SDR1 ((+)-neomenthol dehydrogenase) in Arabidopsis thaliana [Q9M2E2]

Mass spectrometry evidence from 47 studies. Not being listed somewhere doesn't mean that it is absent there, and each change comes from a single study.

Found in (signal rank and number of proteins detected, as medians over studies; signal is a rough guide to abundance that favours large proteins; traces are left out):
- seed | #610 of 7800 (1 study)
- leaf epidermis | #670 of 3700 (1 study)
- leaf epidermis (Arabidopsis thaliana with Fusarium graminearum) | #700 of 3600 (1 study)
- dry seed | #700 of 2800 (1 study)
- leaf | #810 of 2700 (10 studies, middle half 690 to 1200)
- seedling | #1000 of 4300 (15 studies, middle half 930 to 1300)
- seedling (Arabidopsis thaliana with Actinacidiphila cocklensis) | #800 of 2400 (1 study)
- seedling (Arabidopsis thaliana with Actinacidiphila bryophytorum) | #830 of 2400 (1 study)
- rosette | #980 of 3100 (4 studies, 420 to 1700)
- whole plant | #1600 of 4600 (5 studies, 1600 to 2100)
- root | #1900 of 5700 (6 studies, 1100 to 2900)
- shoot | #1700 of 4400 (5 studies, 1300 to 2000)
- cell suspension culture | #2100 of 4800 (1 study)

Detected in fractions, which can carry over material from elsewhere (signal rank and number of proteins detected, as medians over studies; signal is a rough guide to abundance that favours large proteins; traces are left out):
- cell suspension culture, soluble fraction | #280 of 6000 (1 study)
- seed, monosomes | #840 of 6300 (1 study)
- seed, polysomes | #1300 of 5300 (1 study)

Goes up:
- Cvi-0 vs Col-0, imbibed seeds, monosomal fraction [seeds of Arabidopsis thaliana accession Cvi-0 vs seeds of Arabidopsis thaliana accession Col-0]: 4.6-fold (n=3)
- Cvi-0 vs Col-0, imbibed seeds, polysomal fraction [seeds of Arabidopsis thaliana accession Cvi-0 vs seeds of Arabidopsis thaliana accession Col-0]: 6.6-fold (n=3)
- var1-1 mutant vs wild type, under cold stress at 12 °C [whole Arabidopsis thaliana plants]: 1.7-fold (n=3)
- light-grown vs dark-grown [Arabidopsis thaliana cell suspension cultures]: 10-fold (n=4)

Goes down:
- imbibed (48 h) vs freshly harvested seeds, polysomal fraction [seeds of Arabidopsis thaliana accession Col-0]: 7.3-fold (n=3)
- carbon starvation vs control with carbon [Arabidopsis thaliana Col-0 plants]: 1.6-fold (n=4)

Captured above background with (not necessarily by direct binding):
- BIN2-YFP-TurboID vs YFP-YFP-TurboID proximity labeling [transgenic Arabidopsis thaliana seedlings expressing TurboID fusions, grown 16 days on 14N or 15N medium]: 3.1-fold (n=2)
- PNET1-TurboID pull-down vs wild type [streptavidin pull-downs of biotinylated proteins from 4-day-old Arabidopsis thaliana seedlings]: quantified only in PNET1-TurboID (n=2)